Pseudomonas aeruginosa pchB Isochorismate pyruvate lyase [Q51507]

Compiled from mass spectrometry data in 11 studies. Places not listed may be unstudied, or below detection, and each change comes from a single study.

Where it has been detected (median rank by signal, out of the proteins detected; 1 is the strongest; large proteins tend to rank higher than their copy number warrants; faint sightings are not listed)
cultured cells (Pseudomonas aeruginosa with Pseudomonas phage phiKZ)	rank 1100 of 3300 (1 study)
cultured cells	rank 1300 of 2800 (7 studies, 360 to 2300)

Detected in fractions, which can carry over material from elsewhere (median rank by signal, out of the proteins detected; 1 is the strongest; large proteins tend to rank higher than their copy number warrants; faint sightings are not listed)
cultured cells, membranes	rank 220 of 3600 (1 study)
cultured cells, soluble fraction	rank 610 of 2200 (1 study)

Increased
hydrogen peroxide (2 h) vs untreated 2 h control [Pseudomonas aeruginosa clinical isolate LESB58 grown in cation-adjusted Mueller-Hinton broth]: 2.1x (n=4)

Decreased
carbenicillin (4 h) vs untreated 4 h control [Pseudomonas aeruginosa clinical isolate LESB58 grown in cation-adjusted Mueller-Hinton broth]: 2x (n=4)
oxaborole-resistant mutant 10 vs wild type [Pseudomonas aeruginosa cultured in LB medium to early stationary phase]: 1.7x (n=4)

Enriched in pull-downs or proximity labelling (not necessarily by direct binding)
heme probe IW39 vs DMSO, cells grown in minimal medium [probe-labelled, biotin-enriched proteins from Pseudomonas aeruginosa PAO1 cells]: 3.2x (n=4)
100 µM D3 probe enrichment vs DMSO [streptavidin enrichments of D3 probe-labelled proteins from Pseudomonas aeruginosa PAO1 cells]: 2.1x (n=4)